Dnajc2 (DnaJ homolog subfamily C member 2) in Mus musculus (entries 1 to 166 of 332)

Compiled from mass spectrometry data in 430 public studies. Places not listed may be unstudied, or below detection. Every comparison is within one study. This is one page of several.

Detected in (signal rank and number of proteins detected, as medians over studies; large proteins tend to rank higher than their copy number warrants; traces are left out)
  lymph node T cells — no. 500 of 7000 (1 study)
  MH22a cells — no. 560 of 6300 (1 study)
  Th2 cells — no. 630 of 7200 (2 studies, 400 to 870)
  spermatocytes — no. 650 of 7000 (1 study)
  B16-F10 cells — no. 700 of 7400 (1 study)
  bone marrow inflammatory monocytes — no. 690 of 6700 (1 study)
  blood progenitor cells — no. 800 of 8300 (1 study)
  B16 cells — no. 710 of 5600 (1 study)
  activated CD4+ T cells — no. 690 of 4600 (2 studies, 640 to 740)
  spermatogonia — no. 790 of 5900 (2 studies, 760 to 810)
  gastruloids — no. 820 of 5000 (1 study)
  NSC-34 cells — no. 990 of 6300 (1 study)
  cytotoxic T cells — no. 1000 of 6600 (5 studies, 940 to 1100)
  anterior presomitic mesoderm — no. 1100 of 7500 (1 study)
  leukemia stem cells — no. 1000 of 6100 (2 studies, 960 to 1100)
  LLC cells — no. 980 of 5500 (1 study)
  posterior presomitic mesoderm — no. 1100 of 7400 (1 study)
  naive CD4+ T cells — no. 830 of 3800 (3 studies, 740 to 1700)
  mini-oocytes — no. 1100 of 6000 (1 study)
  CD8+ T cells — no. 1100 of 6500 (15 studies, middle half 900 to 1400)
  immortalized macrophages — no. 980 of 4900 (1 study)
  activated B cells — no. 1200 of 7800 (2 studies)
  somites — no. 1200 of 7500 (1 study)
  N9 microglia — no. 1100 of 6300 (1 study)
  pancreatic cancer organoids — no. 1000 of 5100 (1 study)
  CGR8 cells — no. 1100 of 6000 (1 study)
  MutuDC cells — no. 1200 of 6400 (1 study)
  neuroblastoma tumor — no. 1300 of 8200 (2 studies, 1100 to 1600)
  induced regulatory T cells — no. 910 of 3800 (1 study)
  Neuro-2a cells — no. 1200 of 6900 (3 studies, 1000 to 1700)
  embryo head — no. 1300 of 7400 (1 study)
  preCFU-E bone marrow progenitors — no. 1000 of 4400 (1 study)
  round spermatids — no. 1200 of 6100 (2 studies)
  fetal liver HSPCs — no. 950 of 3800 (1 study)
  neocortex — no. 1100 of 5100 (1 study)
  LM3 cells — no. 1200 of 5800 (1 study)
  preMegE bone marrow progenitors — no. 1000 of 4200 (1 study)
  BMA3.1A7 cells — no. 1200 of 5500 (1 study)
  CLU177 cells — no. 1000 of 4100 (1 study)
  head — no. 1200 of 5800 (1 study)
  embryonic stem cells — no. 1100 of 5000 (25 studies, middle half 1000 to 1400)
  MEF cells — no. 1100 of 5100 (1 study)
  embryo — no. 1200 of 5700 (1 study)
  BV-2 cells — no. 1300 of 6100 (4 studies, 620 to 1600)
  lineage-negative bone marrow cells — no. 1000 of 4000 (1 study)
  bone marrow pro/pre-B cells — no. 1100 of 4200 (1 study)
  lung adenocarcinoma cells — no. 1200 of 5500 (1 study)
  T-cell blasts — no. 1100 of 4100 (1 study)
  Ba/F3 cells — no. 1200 of 4900 (3 studies, 1200 to 1400)
  Th17 cells — no. 1200 of 4600 (2 studies, 1100 to 1200)
  neural stem cells — no. 1400 of 6000 (2 studies, 1200 to 1600)
  naive CD8+ T cells — no. 1200 of 4700 (2 studies, 990 to 1500)
  T cells — no. 1400 of 6100 (3 studies, 1200 to 2000)
  muscle stem cells — no. 1500 of 6900 (1 study)
  hematopoietic stem cells — no. 1300 of 5100 (2 studies, 690 to 1900)
  Pfa1 embryonic fibroblasts — no. 810 of 1900 (1 study)
  RAW264.7 cells — no. 1300 of 5100 (4 studies, 990 to 1300)
  AML cells — no. 1400 of 5600 (1 study)
  IMG microglial cells — no. 1600 of 7700 (2 studies, 1200 to 2000)
  MIN6 cells — no. 1700 of 8300 (1 study)
  podocytes — no. 1600 of 7400 (1 study)
  reticulocytes — no. 840 of 2000 (1 study)
  muscle satellite cells — no. 980 of 2700 (1 study)
  spinal cord neural stem cells — no. 1400 of 5400 (1 study)
  CD4+ T cells — no. 1500 of 6600 (8 studies, middle half 1300 to 1700)
  C2C12 cells — no. 1600 of 7200 (1 study)
  diaphragm — no. 1500 of 6100 (1 study)
  bone marrow — no. 1700 of 7600 (2 studies, 1500 to 1800)
  blastocyst — no. 1300 of 4300 (4 studies, 1200 to 1400)
  E0771 cells — no. 1500 of 6000 (1 study)
  pluripotent stem cells — no. 1600 of 7000 (1 study)
  MPC3 cells — no. 1000 of 2500 (1 study)
  pancreatic epithelial cells — no. 1500 of 5400 (1 study)
  small cell lung cancer cells — no. 1500 of 5700 (1 study)
  Hoxb8 progenitor cells — no. 1400 of 4800 (1 study)
  hepatoma cells — no. 1900 of 8600 (1 study)
  activated splenocytes — no. 1400 of 5000 (1 study)
  cortical neurons (Mus musculus with West Nile virus) — no. 1400 of 4800 (1 study)
  spleen B cells — no. 1600 of 5900 (2 studies, 1400 to 1800)
  natural killer cells — no. 1400 of 4600 (1 study)
  Hoxb8-FL cells — no. 1100 of 2600 (1 study)
  mast cells — no. 1700 of 6600 (1 study)
  hematopoietic progenitor cells — no. 1700 of 6600 (1 study)
  B cells — no. 1700 of 6000 (3 studies, 1400 to 2200)
  immortalized bone marrow-derived macrophages — no. 1400 of 4400 (5 studies, 990 to 2200)
  cancer-associated fibroblasts — no. 1600 of 5500 (1 study)
  cortical astrocytes — no. 1800 of 6500 (1 study)
  lung fibroblasts — no. 1800 of 7100 (1 study)
  pre-B cells — no. 1200 of 3000 (2 studies, 910 to 1500)
  activated T cells — no. 1000 of 2300 (1 study)
  bEnd.3 cells — no. 1600 of 5300 (2 studies, 1400 to 1800)
  ML-1 cells — no. 1900 of 7000 (1 study)
  thymus — no. 2000 of 7800 (3 studies, 1600 to 2300)
  pancreatic cancer cells — no. 1900 of 7100 (1 study)
  peritoneal exudate cells — no. 1600 of 4700 (1 study)
  lung tumor-derived cells — no. 990 of 1800 (1 study)
  Pfa1 cells — no. 1500 of 4100 (1 study)
  embryonic fibroblasts — no. 1800 of 5900 (22 studies, middle half 1200 to 2300)
  γδT17 cells — no. 1900 of 6100 (1 study)
  tenocytes — no. 1900 of 6200 (1 study)
  KP-1 cells — no. 1500 of 3600 (1 study)
  spleen — no. 2000 of 6300 (12 studies, middle half 1700 to 2100)
  fibroblasts — no. 2000 of 6400 (2 studies, 1600 to 2400)
  osteoclasts — no. 1500 of 3400 (1 study)
  mIMCD-3 cells — no. 1800 of 5100 (2 studies, 1200 to 2400)
  testis — no. 1900 of 5500 (8 studies, middle half 1700 to 1900)
  NIH-3T3 cells — no. 1800 of 5300 (6 studies, 1100 to 2000)
  mammary tumor cells — no. 1300 of 2700 (1 study)
  KPK cells — no. 1500 of 3700 (1 study)
  small intestine epithelium — no. 1800 of 4900 (1 study)
  morula — no. 1700 of 4300 (2 studies, 1400 to 2000)
  bone marrow-derived macrophages (Mus musculus with Mycobacterium avium) — no. 1200 of 2100 (1 study)
  cortical neurons — no. 2000 of 5500 (5 studies, 1400 to 3000)
  femur — no. 2100 of 6200 (1 study)
  bone marrow monocytes — no. 1700 of 4100 (1 study)
  pelvis — no. 2100 of 6100 (1 study)
  intestinal organoids — no. 1800 of 4600 (3 studies, 1600 to 1900)
  colon epithelial cells — no. 2300 of 6800 (3 studies, 1000 to 2500)
  forearm bone — no. 2200 of 6400 (1 study)
  intestine — no. 2500 of 7800 (2 studies, 2100 to 2900)
  skin fibroblasts — no. 2100 of 5400 (1 study)
  RAW264.7 cells (Mus musculus with Streptococcus suis) — no. 1500 of 2800 (1 study)
  primary myoblasts — no. 2000 of 5000 (2 studies, 1700 to 2300)
  retina — no. 2300 of 6500 (4 studies, 1600 to 4300)
  colon — no. 2500 of 7500 (5 studies, 1600 to 2800)
  colon (Mus musculus with Citrobacter rodentium) — no. 2000 of 4700 (1 study)
  spinal cord macrophages — no. 2600 of 8400 (1 study)
  J774A.1 cells — no. 2200 of 5900 (1 study)
  bone marrow neutrophils — no. 1800 of 4000 (3 studies, 1700 to 2200)
  lung tumor — no. 2100 of 5000 (2 studies, 1900 to 2200)
  embryonic cerebral cortex — no. 2300 of 6200 (2 studies, 2000 to 2600)
  CT26 cells — no. 1400 of 2100 (1 study)
  NCU10K cells — no. 1800 of 3600 (1 study)
  inhibitory forebrain neurons — no. 1800 of 3800 (1 study)
  pericytes — no. 2100 of 5000 (1 study)
  kidney tubules — no. 2300 of 6100 (2 studies, 2000 to 2700)
  cardiac outflow tract — no. 2400 of 6200 (1 study)
  iKras PDAC cells — no. 2200 of 5100 (1 study)
  jejunum — no. 2600 of 7600 (2 studies, 2000 to 3200)
  ovary — no. 2500 of 6900 (2 studies, 1800 to 3200)
  bone marrow-derived macrophages — no. 2400 of 6100 (9 studies, middle half 1700 to 2900)
  spinal cord stem cell cultures — no. 2200 of 4900 (1 study)
  blood basophils — no. 1900 of 3700 (1 study)
  marginal zone B cells — no. 2200 of 4900 (1 study)
  sciatic nerve — no. 2700 of 7000 (3 studies, 1600 to 3900)
  splenic marginal zone B cells — no. 2200 of 4900 (1 study)
  lens — no. 1800 of 3100 (2 studies, 1700 to 1900)
  retinal progenitor cells — no. 2200 of 4700 (1 study)
  AML12 cells — no. 2100 of 4100 (3 studies, 1800 to 2100)
  Paneth cells (Mus musculus with Salmonella enterica) — no. 2200 of 4600 (1 study)
  8-cell embryo — no. 2100 of 3900 (2 studies, 1500 to 2600)
  hepatocytes — no. 2900 of 7600 (3 studies, 1700 to 5000)
  Paneth cells — no. 2300 of 4600 (1 study)
  epididymal white adipose tissue — no. 2700 of 6200 (3 studies, 2400 to 4700)
  bone marrow-derived dendritic cells — no. 1900 of 3200 (1 study)
  kidney medullary cells — no. 2200 of 4200 (1 study)
  lung neutrophils — no. 2200 of 4200 (1 study)
  Hoxb8-derived macrophages — no. 2500 of 5100 (2 studies, 2400 to 2500)
  peritoneal mast cells — no. 2400 of 4700 (1 study)
  intestinal epithelial cells — no. 2900 of 7300 (1 study)
  microglia — no. 2800 of 6100 (8 studies, middle half 2600 to 3700)
  Hoxb8-derived neutrophils — no. 2200 of 3900 (1 study)
  liver — no. 2700 of 5700 (48 studies, middle half 2300 to 3100)
  dorsal root ganglion — no. 3400 of 8800 (2 studies, 3000 to 3700)
  blood myeloid cells — no. 2800 of 6000 (1 study)
  paw skin — no. 3000 of 6900 (2 studies, 2900 to 3100)